**RBP2 – Retinol-binding protein 2 in Homo sapiens [P50120]**

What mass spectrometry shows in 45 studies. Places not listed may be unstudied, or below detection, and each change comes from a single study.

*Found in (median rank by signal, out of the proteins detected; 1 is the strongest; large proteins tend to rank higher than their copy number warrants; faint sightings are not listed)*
• jejunal enterocytes | #30 of 6200 (1 study)
• small intestine epithelium | #17 of 890 (1 study)
• duodenum | #33 of 1300 (2 studies, 11 to 55)
• choroid plexus organoids | #82 of 6300 (1 study)
• jejunal mucosa | #91 of 6400 (1 study)
• ileum | #110 of 3500 (1 study)
• ileal surface epithelium | #110 of 1100 (1 study)
• intestinal organoid monolayers (Homo sapiens with microbial community) | #370 of 6300 (1 study)
• jejunum | #72 of 160 (1 study)
• terminal ileum | #260 of 1500 (1 study)
• appendix | #620 of 2000 (1 study)
• feces | #340 of 610 (1 study)
• intestine | #710 of 2400 (2 studies, 42 to 1400)
• amniotic fluid | #640 of 1700 (2 studies, 420 to 850)
• SW1463 cells | #1700 of 8600 (1 study)
• C3A cells | #1300 of 3400 (1 study)
• OVSAHO cells | #1700 of 5000 (1 study)
• pancreatic duct-like organoids | #2000 of 4200 (1 study)
• pancreatic β-like cell spheroids | #1500 of 2400 (1 study)
• MIA PaCa-2 cells | #3600 of 8600 (1 study)
• Caco-2 cells | #2600 of 4500 (5 studies, 140 to 3000)
• HepG2 cells | #3500 of 7700 (3 studies, 1300 to 4900)
• kidney cortex | #3300 of 6200 (1 study)
• Caco-2 cells (Homo sapiens with Severe acute respiratory syndrome coronavirus 2) | #3100 of 5200 (3 studies, 2300 to 3300)
• enteroids | #3500 of 6300 (1 study)
• Huh7 cells | #4100 of 8200 (3 studies, 3200 to 4500)

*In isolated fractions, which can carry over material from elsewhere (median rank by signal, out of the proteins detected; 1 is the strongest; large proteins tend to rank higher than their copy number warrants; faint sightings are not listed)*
• amniotic fluid, extracellular vesicles | #170 of 3400 (3 studies, 65 to 270)
• Caco-2 cells, culture medium | #260 of 2000 (1 study)

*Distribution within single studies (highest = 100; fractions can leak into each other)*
• HuH-6 cells 100, Huh7 cells 72
• Huh-6 cells 100, Huh7 cells 72
• OVSAHO cells 100

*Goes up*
• JMJD5 knockout vs wild type [human HepG2 cells]: 1.9× (n=3)
• day 11 of differentiation vs day 0 iPSCs [human Ff-I01 iPSCs differentiated into hepatocyte-like cells in 2D culture]: 2.5× (n=3)
• day 13 of differentiation vs day 0 iPSCs [human Ff-I01 iPSCs differentiated into hepatocyte-like cells in 2D culture]: 4.4× (n=3)
• day 17 of differentiation vs day 0 iPSCs [human Ff-I01 iPSCs differentiated into hepatocyte-like cells in 2D culture]: 87× (n=2)
• day 21 of differentiation vs day 0 iPSCs [human Ff-I01 iPSCs differentiated into hepatocyte-like cells in 2D culture]: 290× (n=3)
• basal-out suspension culture vs Matrigel culture, both in differentiation medium for 6 days [human jejunal enteroids derived from adult stem cells]: 3.6× (n=4)
• apical-out suspension culture vs Matrigel culture, both in differentiation medium for 6 days [human jejunal enteroids derived from adult stem cells]: 12× (n=4)
• recipients 4 weeks after transplantation vs donors before transplantation [urine of people in living kidney transplantation]: 22× (n=23)
• recipients 1 year after transplantation vs donors before transplantation [urine of people in living kidney transplantation]: 15× (n=4)

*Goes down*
• term vs second trimester gestation [extracellular vesicles isolated from human amniotic fluid]: quantified only in Second trimester (n=6)
• 3D culture vs 2D culture [human C3A hepatocellular carcinoma cells]: 2.2× (n=3)
• interferon gamma (600 ng/ml, 48 h) vs DMSO vehicle control [colorectal cancer patient-derived organoid cells expanded in culture]: 1.9× (n=3)
• MERS-CoV infection (24 h) vs mock [human Huh7 hepatoma cells]: 1.8× (n=3)
• ulcer edge vs paired non-involved tissue [ileal biopsies from patients with Crohn's disease]: 2.4× (n=8)

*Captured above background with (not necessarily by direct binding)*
• nanoparticle set B enrichment vs no nanoparticles [human cerebrospinal fluid peptides in the flow-through of mixed-mode anion exchange glycopeptide enrichment]: quantified only in Nanoparticle B (n=2)

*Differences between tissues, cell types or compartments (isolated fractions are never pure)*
• KURAMOCHI vs OVSAHO cells [Homo sapiens]: quantified only in OVSAHO (n=6)